# Conditioned medium of human dermal fibroblasts versus adipose-derived stem/stromal cells

Primary dermal fibroblasts and adipose-derived stem/stromal cells, each from different female donors, were kept for 72 hours in serum-free medium. The medium was then concentrated on a 3 kDa filter. The two secretomes are compared to find cell type-specific secreted factors.

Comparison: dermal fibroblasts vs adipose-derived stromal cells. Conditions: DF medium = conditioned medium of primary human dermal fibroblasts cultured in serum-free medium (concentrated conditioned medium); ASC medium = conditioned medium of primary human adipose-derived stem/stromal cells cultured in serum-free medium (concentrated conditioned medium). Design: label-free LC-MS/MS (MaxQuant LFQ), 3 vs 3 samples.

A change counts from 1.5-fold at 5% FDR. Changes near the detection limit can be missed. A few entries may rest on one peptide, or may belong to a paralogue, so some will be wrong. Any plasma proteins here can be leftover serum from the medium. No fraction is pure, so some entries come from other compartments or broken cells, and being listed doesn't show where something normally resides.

Of 404 proteins compared, 2 were higher and 2 lower in “DF medium” than in “ASC medium”.

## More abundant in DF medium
• TNC [P24821]  170x, 3/3 agree, q=0.03
• GAS6 [Q14393]  19x, 3/3 agree, q=0.04

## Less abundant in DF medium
• TNXB [P22105]  18x, 3/3 agree, q=0.04
• ABI3BP [Q7Z7G0]  7.3x, 3/3 agree, q=0.04

Tenascin-C and GAS6 are higher in dermal fibroblast medium, while tenascin-X and ABI3BP are higher in medium from adipose stromal cells. Few proteins pass this strict test for a difference between the two media. Each cell type comes from a separate set of donors, so donor variation cannot be fully separated from cell type.